**Plasmodium falciparum nuclear proteins captured by an H3K4-trimethylated histone H3 tail peptide**

Biotinylated histone H3 tail peptides trimethylated at lysine 4 were incubated with native nuclear extract from mixed asexual blood-stage P. falciparum. What they captured was compared with the capture by unmodified H3 peptide. H3K4me3 marks transcriptionally active regions in the parasite's euchromatin, and PHD-finger proteins are typical readers of this mark.

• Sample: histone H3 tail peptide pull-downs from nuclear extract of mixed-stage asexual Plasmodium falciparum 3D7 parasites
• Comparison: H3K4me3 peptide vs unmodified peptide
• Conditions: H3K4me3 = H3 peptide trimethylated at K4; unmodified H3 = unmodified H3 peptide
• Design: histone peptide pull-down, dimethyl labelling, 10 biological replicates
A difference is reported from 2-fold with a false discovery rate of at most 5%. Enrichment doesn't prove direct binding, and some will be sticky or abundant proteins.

Of 708 proteins compared, 7 were enriched.

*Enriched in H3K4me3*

| gene or accession | protein name | factor | replicates agreeing |
| --- | --- | --- | --- |
| PF3D7_0403900 | SET domain protein, putative | 3.3-fold | 5/5 |
| PF3D7_0518200 | SWIB/MDM2 domain-containing protein | 3-fold | 2/2 |
| PF3D7_1402800 | Uncharacterized protein | 2.9-fold | 10/10 |
| PF3D7_1008100 | Zinc finger protein, putative | 2.5-fold | 10/10 |
| PF3D7_1014600 | Transcriptional coactivator ADA2 | 2.2-fold | 10/10 |
| PF3D7_0823300 | histone acetyltransferase | 2-fold | 10/10 |
| PF3D7_0508800 |  | 2-fold | 4/4 |

The PHD-finger protein PHD1, GCN5, ADA2 and PF3D7_1402800 are enriched together. This is consistent with PHD1 recruiting a SAGA-like acetyltransferase complex to methylated H3K4. A SET-domain protein and a SWIB/MDM2-domain protein also prefer the methylated tail. The replicates are forward and label-swapped reverse pull-downs in pairs from the same nuclear extract, so the ten replicates come from five extracts.